Title: Saccharomyces cerevisiae TOS8 (Homeobox protein TOS8)

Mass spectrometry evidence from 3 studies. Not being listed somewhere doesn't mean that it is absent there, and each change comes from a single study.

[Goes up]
whole cells of Saccharomyces cerevisiae strain BY4741; oleate vs glucose as carbon source: quantified only in oleate (n=4)

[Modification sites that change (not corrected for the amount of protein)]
S268 phosphorylation (P53147): Saccharomyces cerevisiae wild-type cells grown in synthetic dextrose complete medium; nitrogen starvation vs exponential growth, wild type: 2-fold higher (n=6)
S269 phosphorylation (P53147): Saccharomyces cerevisiae cells grown in synthetic dextrose complete medium; rapamycin for 1 h vs untreated, in npr1 deletion cells: 4.5-fold higher (n=3)